## Mycobacterium tuberculosis echA16, Probable enoyl-CoA hydratase EchA16 (Enoyl hydrase) (Unsaturated acyl-CoA hydratase) (Crotonase)

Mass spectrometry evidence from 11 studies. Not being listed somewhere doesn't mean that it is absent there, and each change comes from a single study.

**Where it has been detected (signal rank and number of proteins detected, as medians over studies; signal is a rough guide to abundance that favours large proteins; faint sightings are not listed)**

* cultured cells  no. 280 of 2100 (10 studies, middle half 210 to 330)

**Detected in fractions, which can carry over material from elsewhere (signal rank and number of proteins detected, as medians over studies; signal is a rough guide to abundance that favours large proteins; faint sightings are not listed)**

* cultured cells, culture medium  no. 160 of 760 (2 studies, 100 to 210)

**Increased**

* culture filtrate of Mycobacterium tuberculosis clinical isolate S169 cultures; acid stress pH 4.5 vs pH 6.5: 1.8x (n=3)